**ptb1 – Phosphate butyryltransferase (Phosphotransbutyrylase), Clostridioides difficile [Q189Q9]**

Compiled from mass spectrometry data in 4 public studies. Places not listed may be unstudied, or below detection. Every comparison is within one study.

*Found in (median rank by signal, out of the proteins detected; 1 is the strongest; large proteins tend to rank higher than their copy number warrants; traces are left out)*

• cultured cells (Clostridioides difficile with Agathobacter rectalis)  #320 of 1700 (1 study)
• cultured cells  #510 of 1600 (3 studies, 300 to 590)

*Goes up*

• spores vs vegetative cells, in spores of Clostridioides difficile 630 vs vegetative cells of Clostridioides difficile 630 grown in culture: 4.7-fold (n=3)